# Triacylglycerol species in old versus young adult Caenorhabditis elegans on control RNAi

Whole C. elegans hermaphrodites raised on bacteria carrying a control RNAi construct were collected on day 2 and day 12 of adulthood to compare young, reproducing adults with old, post-reproductive ones. Triacylglycerols, the worm's main stored fat, were extracted and their acyl chain combinations quantified by targeted LC-MS/MS.

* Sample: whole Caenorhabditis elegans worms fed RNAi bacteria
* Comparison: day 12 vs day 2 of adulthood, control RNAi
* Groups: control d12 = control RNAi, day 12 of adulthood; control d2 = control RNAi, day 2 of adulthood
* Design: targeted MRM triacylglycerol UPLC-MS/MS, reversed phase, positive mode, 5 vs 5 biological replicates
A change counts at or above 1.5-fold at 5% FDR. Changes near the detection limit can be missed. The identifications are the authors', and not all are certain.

Of 45 compounds compared, 13 were higher and 18 lower in “control d12” than in “control d2”.

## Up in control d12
TG 18:0_20:3_20:5: 8.5-fold, 5/5 agree; TG 18:1_20:4_20:5: 7.4-fold, 5/5 agree; TG 18:1_20:5_20:5: 6.6-fold, 5/5 agree; TG 18:0_20:4_20:5: 6-fold, 5/5 agree; TG 18:1_20:3_20:5: 6-fold, 5/5 agree; TG 18:0_20:4_20:4: 5.5-fold, 5/5 agree; TG 18:0_20:5_20:5: 4.5-fold, 5/5 agree; TG 18:0_18:1_20:3: 3.4-fold, 5/5 agree; TG 18:0_18:2_20:5: 3.3-fold, 5/5 agree; TG 18:0_18:2_20:3: 2.9-fold, 5/5 agree; TG 18:1_18:2_20:5: 2.6-fold, 5/5 agree; TG 16:0_20:4_20:4: 2.4-fold, 5/5 agree.
TG 18:0_18:1_20:4: 2.2-fold, 5/5 agree.

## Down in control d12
TG 16:0_16:0_18:2: 3.3-fold, 5/5 agree; TG 16:1_16:1_18:0: 2.5-fold, 5/5 agree; TG 16:0_16:1_18:2: 2.3-fold, 5/5 agree; TG 18:0_16:1_18:1: 2.1-fold, 5/5 agree; TG 16:0_16:0_20:3: 2.1-fold, 5/5 agree; TG 16:0_16:1_16:1: 2-fold, 5/5 agree; TG 16:0_16:1_18:0: 2-fold, 5/5 agree; TG 16:1_18:1_18:2: 1.9-fold, 5/5 agree; TG 16:0_18:2_18:2: 1.9-fold, 5/5 agree; TG 16:1_16:1_18:1: 1.9-fold, 5/5 agree; TG 16:1_18:0_18:2: 1.9-fold, 5/5 agree; TG 16:0_18:0_18:1: 1.9-fold, 5/5 agree; TG 16:0_16:0_16:1: 1.9-fold, 5/5 agree; TG 16:0_18:0_18:2: 1.8-fold, 5/5 agree.
TG 16:0_16:1_20:3: 1.8-fold, 5/5 agree; TG 16:0_18:1_18:2: 1.7-fold, 5/5 agree; TG 16:0_18:1_18:1: 1.6-fold, 5/5 agree; TG 16:0_16:1_18:1: 1.6-fold, 5/5 agree.

The largest rises are in triacylglycerols carrying two C20 polyunsaturated chains, such as 18:0/20:3/20:5 and 18:1/20:4/20:5, while species made of palmitic, palmitoleic, stearic, oleic and linoleic acids decline. Day-2 adults are at peak egg production and carry embryos, whereas day-12 worms have stopped reproducing, so part of this shift may reflect the loss of germline and embryo lipid stores rather than aging of somatic tissue alone.